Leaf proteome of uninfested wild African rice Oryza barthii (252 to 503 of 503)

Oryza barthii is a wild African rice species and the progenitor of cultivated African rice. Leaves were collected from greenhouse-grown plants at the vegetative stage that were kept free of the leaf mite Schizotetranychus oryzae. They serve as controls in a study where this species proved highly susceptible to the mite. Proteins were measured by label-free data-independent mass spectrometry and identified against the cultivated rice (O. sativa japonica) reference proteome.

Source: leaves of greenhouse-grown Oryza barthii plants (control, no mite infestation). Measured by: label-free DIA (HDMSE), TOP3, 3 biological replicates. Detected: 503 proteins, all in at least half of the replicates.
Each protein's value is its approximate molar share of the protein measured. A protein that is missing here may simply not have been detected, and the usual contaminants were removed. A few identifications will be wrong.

| symbol | name | amount (ppm) |
| --- | --- | --- |
| ADF4 | Actin-depolymerizing factor 4 | 840 |
| LOC_Os03g17580 | Os03g0284400 protein | 840 |
| Os01g0531500 | Os01g0531500 protein | 840 |
| psbD | Photosystem II D2 protein | 830 |
| RIC1 | Ras-related protein RIC1 | 830 |
| Os01g0210500 | Os01g0210500 protein | 830 |
| LOC_Os03g38000 | 40S ribosomal protein S3, putative, expressed | 830 |
| XTH8 | Xyloglucan endotransglycosylase/hydrolase protein 8 | 830 |
| LOC_Os03g53800 | Glycosyl hydrolase family 3 N terminal domain containing protein, expressed | 820 |
| prx15 | Peroxidase | 820 |
| PETs | Polyprotein of EF-Ts, chloroplastic | 820 |
| ACT7 | Actin-7 | 810 |
| Os12g0189300 | Os12g0189300 protein | 810 |
| Os08g0382400 | Os08g0382400 protein | 810 |
| atpF | ATP synthase subunit b, chloroplastic | 800 |
| GSTF2 | Probable glutathione S-transferase GSTF2 | 800 |
| CGTb | Glycosyltransferase | 800 |
| Os09g0279500 | Os09g0279500 protein | 800 |
| Os11g0525600 | Alpha-mannosidase | 800 |
| rpl2-A | Large ribosomal subunit protein uL2cz/uL2cy | 800 |
| LOC_Os03g05980 | 40S ribosomal protein S9, putative, expressed | 800 |
| rpl12-1 | Os05g0568300 protein | 790 |
| ACLB-1 | ATP-citrate synthase beta chain protein 1 | 790 |
| TRXH | Thioredoxin H1 | 790 |
| ACT3 | Actin-3 | 790 |
| LOC_Os10g35810 | Os10g0502000 protein | 780 |
| rpl14 | Large ribosomal subunit protein uL14c | 780 |
| GLN1-1 | Glutamine synthetase cytosolic isozyme 1-1 | 770 |
| Os04g0677500 | Pyruvate kinase | 770 |
| GST | Glutathione S-transferase | 760 |
| Os10g0492300 | Os10g0492300 protein | 760 |
| LOC_Os12g36880 | Os12g0555500 protein | 760 |
| Os03g0337600 | Uroporphyrinogen decarboxylase 2, chloroplastic | 750 |
| LOC_Os10g38700 | Glutathione S-transferase GSTU6, putative, expressed | 750 |
| Os11g0148500 | Pyruvate kinase 1, cytosolic | 750 |
| Os02g0753300 | Os02g0753300 protein | 740 |
| PIP1-2 | Probable aquaporin PIP1-2 | 740 |
| Os04g0602100 | Os04g0602100 protein | 730 |
| CSP1 | Cold shock domain protein 1 | 720 |
| Os04g0501000 | Os04g0501000 protein | 710 |
| ADK-B | Adenylate kinase 4 | 710 |
| Os02g0662100 | Os02g0662100 protein | 700 |
| Os02g0220500 | Elongation factor 1-gamma 2 | 680 |
| GF14D | 14-3-3-like protein GF14-D | 680 |
| Os04g0386600 | OSJNBa0044M19.9 protein | 670 |
| Os02g0817700 | 3-ketoacyl-CoA thiolase-like protein | 670 |
| Os01g0191200 | Os01g0191200 protein | 670 |
| GAPC3 | Glyceraldehyde-3-phosphate dehydrogenase 3, cytosolic | 660 |
| GF14A | 14-3-3-like protein GF14-A | 660 |
| GF14E | 14-3-3-like protein GF14-E | 650 |
| Os01g0805300 | Os01g0805300 protein | 650 |
| Os04g0538166 | Os04g0538166 protein | 640 |
| Os03g0667800 | 40S ribosomal protein S21 | 630 |
| Os03g0200500 | Os03g0200500 protein | 630 |
| CATB | Catalase isozyme B | 630 |
| APX4 | Probable L-ascorbate peroxidase 4, peroxisomal | 620 |
| rpl16 | Large ribosomal subunit protein uL16c | 620 |
| Os02g0131300 | ATP synthase | 620 |
| Os08g0562700 | Puromycin-sensitive aminopeptidase | 620 |
| BIP1 | Heat shock 70 kDa protein BIP1 | 620 |
| LOC_Os03g01030 | Expressed protein | 620 |
| Os04g0644400 | Os04g0644400 protein | 610 |
| LOC_Os12g38150 | Os12g0569300 protein | 590 |
| SODA | Superoxide dismutase [Mn], mitochondrial | 590 |
| Os04g0688100 | Peroxidase | 580 |
| AGPS2 | Glucose-1-phosphate adenylyltransferase small subunit 2, chloroplastic/amyloplastic/cytosolic | 580 |
| Os01g0723400 | Malic enzyme | 580 |
| CLPC2 | Chaperone protein ClpC2, chloroplastic | 580 |
| LOC_Os03g53860 | Glycosyl hydrolase family 3 N terminal domain containing protein, expressed | 580 |
| AOC | Allene oxide cyclase, chloroplastic | 580 |
| VDAC1 | Mitochondrial outer membrane protein porin 1 | 580 |
| LOC_Os12g39360 | Eukaryotic aspartyl protease family protein, expressed | 580 |
| Os02g0830100 | Os02g0830100 protein | 570 |
| FAH | Fumarylacetoacetase | 570 |
| Os06g0705100 | Os06g0705100 protein | 570 |
| Os02g0280500 | Os02g0280500 protein | 570 |
| PRXIIE-1 | Peroxiredoxin-2E-1, chloroplastic | 570 |
| Os07g0171100 | Os07g0171100 protein | 570 |
| Os02g0146600 | Eukaryotic initiation factor 4A-3 | 560 |
| AGPL1 | Glucose-1-phosphate adenylyltransferase large subunit 1, chloroplastic/amyloplastic | 560 |
| Os06g0729650 | Os06g0729650 protein | 560 |
| Os05g0150800 | Os05g0150800 protein | 560 |
| Os06g0196600 | 3-oxoacyl-[acyl-carrier-protein] synthase | 550 |
| Os02g0562700 | Gamma hydroxybutyrate dehydrogenase-like protein | 550 |
| Os02g0621700 | Succinate--CoA ligase [ADP-forming] subunit beta, mitochondrial | 550 |
| DHAR2 | Probable glutathione S-transferase DHAR2, chloroplastic | 550 |
| Os08g0487800 | Os08g0487800 protein | 540 |
| Os05g0230900 | Lactoylglutathione lyase | 540 |
| LOC_Os03g05730 | Cell division cycle protein 48, putative, expressed | 540 |
| Os04g0688300 | Peroxidase | 530 |
| LOC_Os03g29460 | 60S ribosomal protein L27a-3, putative, expressed | 530 |
| Os02g0244700 | Os02g0244700 protein | 530 |
| Os09g0277800 | Enoyl-[acyl-carrier-protein] reductase [NADH] 2, chloroplastic | 520 |
| Os02g0704800 | Os02g0704800 protein | 520 |
| PBD1 | Proteasome subunit beta type-2 | 520 |
| Os07g0543300 | Beta-amylase | 520 |
| Os05g0388500 | Ribosomal protein | 520 |
| MDAR3 | Monodehydroascorbate reductase 3, cytosolic | 520 |
| Os01g0841600 | Os01g0841600 protein | 520 |
| LOC_Os03g04410 | Aconitate hydratase | 510 |
| CLPC1 | Chaperone protein ClpC1, chloroplastic | 510 |
| LTP110-A | Non-specific lipid-transfer protein 3 | 510 |
| Os02g0578400 | Os02g0578400 protein | 500 |
| Os06g0683200 | Os06g0683200 protein | 490 |
| LOC_Os03g15870 | 50S ribosomal protein L4, chloroplast, putative, expressed | 490 |
| LOC_Os03g54890 | 60S ribosomal protein L13a-2, putative, expressed | 490 |
| Os03g0815200 | Probable methylenetetrahydrofolate reductase (NADH) | 480 |
| Os09g0509200 | Pyruvate dehydrogenase E1 component subunit beta | 480 |
| Os05g0399100 | putative endo-1,31,4-beta-D-glucanase | 480 |
| Os07g0529600 | Os07g0529600 protein | 470 |
| Os07g0188800 | Methylmalonate semi-aldehyde dehydrogenase | 470 |
| RPL5 | Large ribosomal subunit protein uL5c | 470 |
| HEMB | Delta-aminolevulinic acid dehydratase, chloroplastic | 470 |
| Os06g0185900 | Glutathione peroxidase | 460 |
| Os07g0577700 | Succinate--CoA ligase [ADP-forming] subunit alpha, mitochondrial | 450 |
| Os09g0446800 | Os09g0446800 protein | 450 |
| Os04g0435700 | OSJNBa0006B20.1 protein | 450 |
| GRC2 | Glutathione reductase, cytosolic | 450 |
| GRXC6 | Glutaredoxin-C6 | 450 |
| PORB | Protochlorophyllide reductase B, chloroplastic | 450 |
| RAP | Aspartic proteinase | 450 |
| Os05g0582800 | Carboxypeptidase | 450 |
| Os01g0228600 | Os01g0228600 protein | 440 |
| Os01g0673600 | Os01g0673600 protein | 440 |
| LTP2-A | Non-specific lipid-transfer protein 2A | 440 |
| FTSH1 | ATP-dependent zinc metalloprotease FTSH 1, chloroplastic | 440 |
| LOC_Os03g11410 | Mitochondrial processing peptidase beta subunit, mitochondrial, putative, expressed | 440 |
| Os04g0518000 | Os04g0518000 protein | 440 |
| Os07g0196200 | Os07g0196200 protein | 440 |
| Os03g0655700 | 3-isopropylmalate dehydrogenase | 430 |
| LOC_Os03g55280 | Aspartate-semialdehyde dehydrogenase family protein, expressed | 420 |
| UAM3 | UDP-arabinopyranose mutase 3 | 420 |
| CEBIP | Chitin elicitor-binding protein | 420 |
| Os02g0117700 | UTP--glucose-1-phosphate uridylyltransferase | 420 |
| Os07g0546000 | Os07g0546000 protein | 410 |
| Os01g0760600 | Aspartate aminotransferase, cytoplasmic | 410 |
| LOC_Os12g32240 | Eukaryotic translation initiation factor 5A | 410 |
| Os04g0533300 | OSJNBb0039L24.13 protein | 400 |
| AIP2 | DEAD-box ATP-dependent RNA helicase 15 | 400 |
| OsIDHa | Isocitrate dehydrogenase | 400 |
| Os04g0105700 | OSJNBb0004G23.6 protein | 400 |
| SBP | Os01g0916400 protein | 400 |
| Os01g0172400 | Os01g0172400 protein | 400 |
| Os03g0122200 | Os03g0122200 protein | 400 |
| Os02g0162500 | Os02g0162500 protein | 390 |
| Os03g0776000 | Glucose-6-phosphate isomerase, cytosolic A | 390 |
| PBF1 | Proteasome subunit beta type-1 | 390 |
| Os01g0104400 | Os01g0104400 protein | 390 |
| LOC_Os12g39860 | Adenine phosphoribosyltransferase 1, putative, expressed | 390 |
| Os02g0720900 | Os02g0720900 protein | 390 |
| Os05g0268500 | Carboxypeptidase | 390 |
| Os02g0739600 | Pyruvate dehydrogenase E1 component subunit alpha-1, mitochondrial | 380 |
| Os06g0186400 | Carboxypeptidase | 380 |
| CPX | Oxygen-dependent coproporphyrinogen-III oxidase, chloroplastic | 380 |
| OsPBA1 | Proteasome subunit beta type | 370 |
| Os08g0500700 | Os08g0500700 protein | 370 |
| Os05g0429400 | Os05g0429400 protein | 370 |
| Os12g0235800 | Os12g0235800 protein | 370 |
| Os06g0548000 | Aspartate aminotransferase | 370 |
| LOC_Os03g06200 | Phosphoserine aminotransferase | 360 |
| LTPL1 | Non-specific lipid transfer protein-like 1 | 360 |
| CDSP32 | Thioredoxin-like protein CDSP32, chloroplastic | 360 |
| ACLA-3 | ATP-citrate synthase alpha chain protein 3 | 350 |
| CHS1 | Chalcone synthase 1 | 350 |
| Os04g0338000 | Probable aldo-keto reductase 2 | 350 |
| Os07g0162500 | Os07g0162500 protein | 350 |
| LOC_Os03g63410 | Elongation factor Tu | 350 |
| Os07g0664400 | Os07g0664400 protein | 350 |
| prx11 | Peroxidase | 340 |
| Os02g0591700 | 60S ribosomal protein L6 | 340 |
| Os01g0574600 | Os01g0574600 protein | 330 |
| TRX-X | Thioredoxin X, chloroplastic | 330 |
| RACK1B | Small ribosomal subunit protein RACK1y | 330 |
| Os01g0682500 | Os01g0682500 protein | 330 |
| Os07g0669100 | Xylose isomerase | 330 |
| Os05g0503300 | Os05g0503300 protein | 330 |
| ISPF | 2-C-methyl-D-erythritol 2,4-cyclodiphosphate synthase, chloroplastic | 320 |
| PORA | Protochlorophyllide reductase A, chloroplastic | 320 |
| OsRPT4 | 26S proteasome regulatory particle triple-A ATPase subunit4 | 320 |
| Os09g0538000 | Os09g0538000 protein | 320 |
| Os03g0399800 | Os03g0399800 protein | 310 |
| Os09g0249700 | Os09g0249700 protein | 310 |
| Os01g0953600 | Probable NADPH:quinone oxidoreductase 1 | 300 |
| AT9 | Acyl transferase 9 | 300 |
| Os08g0541400 | Peptidylprolyl isomerase | 300 |
| Os08g0431300 | Dihydrolipoamide acetyltransferase component of pyruvate dehydrogenase complex | 300 |
| LOC_Os11g38260 | Harpin binding protein 1, putative, expressed | 300 |
| GF14B | 14-3-3-like protein GF14-B | 300 |
| PAE1 | Proteasome subunit alpha type-5 | 290 |
| PYL10 | Abscisic acid receptor PYL10 | 290 |
| Os01g0326000 | Peroxidase | 290 |
| ISPG | 4-hydroxy-3-methylbut-2-en-1-yl diphosphate synthase (ferredoxin), chloroplastic | 290 |
| Os05g0410200 | Cell death associated protein | 290 |
| LTP | Non-specific lipid-transfer protein 1 | 280 |
| Os04g0650800 | D-3-phosphoglycerate dehydrogenase | 280 |
| MSRA4 | Peptide methionine sulfoxide reductase A4, chloroplastic | 270 |
| Os02g0194100 | Citrate synthase | 270 |
| Os05g0455700 | Os05g0455700 protein | 270 |
| DXR | 1-deoxy-D-xylulose 5-phosphate reductoisomerase, chloroplastic | 270 |
| Os08g0139100 | Os08g0139100 protein | 270 |
| Os07g0500300 | Chitinase III-like protein | 270 |
| LOC_Os03g16860 | 70 kDa heat shock protein | 260 |
| Os05g0116000 | Os05g0116000 protein | 260 |
| TUBB8 | Tubulin beta-8 chain | 260 |
| Os02g0131400 | Os02g0131400 protein | 250 |
| Os01g0933900 | Os01g0933900 protein | 250 |
| prx86 | Peroxidase | 250 |
| Os09g0467200 | Os09g0467200 protein | 250 |
| Os04g0165700 | Cysteine synthase | 250 |
| Os04g0518100 | Phenylalanine ammonia-lyase | 250 |
| LOC_Os03g04260 | Glutathione S-transferase, N-terminal domain containing protein, expressed | 250 |
| LOC_Os10g41710 | Chloroplast chaperonin 10, putative, expressed | 240 |
| ADH1 | Alcohol dehydrogenase 1 | 240 |
| OsIDHc:2 | NAD-dependent isocitrate dehydrogenase c | 230 |
| OsRPN12 | 26S proteasome regulatory particle non-ATPase subunit12 | 230 |
| Os05g0456300 | Os05g0456300 protein | 220 |
| Os06g0306300 | Peroxidase | 210 |
| Os05g0567100 | Aspartic proteinase oryzasin-1 | 210 |
| LOC_Os12g25710 | Bifunctional aminoacyl-tRNA synthetase, putative, expressed | 210 |
| GSH1-1 | Glutamate--cysteine ligase A, chloroplastic | 200 |
| Os06g0264300 | Os06g0264300 protein | 200 |
| Os12g0445300 | Os12g0445200 protein | 200 |
| Os06g0308000 | Os06g0308000 protein | 190 |
| Os07g0162400 | Os07g0162400 protein | 190 |
| Os04g0687100 | OSJNBa0070M12.12 protein | 190 |
| Os07g0516200 | Os07g0516200 protein | 190 |
| RCS3 | Cysteine synthase | 190 |
| Os04g0117900 | Os04g0117800 protein | 190 |
| Os03g0726100 | Tubulin alpha chain | 180 |
| Os03g0859700 | Os03g0859600 protein | 180 |
| Os05g0157200 | Os05g0157200 protein | 180 |
| Os06g0632200 | Os06g0632200 protein | 170 |
| LOC_Os10g10244 | Alanine--tRNA ligase | 170 |
| Os09g0440300 | Aldehyde dehydrogenase | 160 |
| prx41 | Peroxidase | 160 |
| Os09g0482400 | Os09g0482400 protein | 150 |
| Os07g0677100 | Peroxidase | 150 |
| JAC1 | Dirigent protein | 150 |
| Os04g0269600 | Amine oxidase | 140 |
| LOC_Os03g60620 | Heat shock cognate 70 kDa protein 2, putative, expressed | 140 |
| Os05g0112800 | Os05g0112800 protein | 130 |
| Os08g0434300 | Malate dehydrogenase | 130 |
| LOC_Os03g16920 | Heat shock cognate 70 kDa protein, putative, expressed | 120 |
| Os07g0663500 | Os07g0663500 protein | 120 |
| Os04g0266900 | OSJNBa0072D08.7 protein | 110 |
| Os03g0859600 | Os03g0859600 protein | 100 |
| Os01g0640000 | Carbonic anhydrase | 98 |
| TBP1 | 26S proteasome regulatory subunit 6A homolog | 97 |
| Os12g0163700 | Os12g0163700 protein | 81 |
| Os04g0535600 | Os04g0535600 protein | 71 |
| Os02g0102900 | 60 kDa chaperonin beta subunit | 62 |
| Os02g0220600 | Elongation factor 1-gamma 1 | 58 |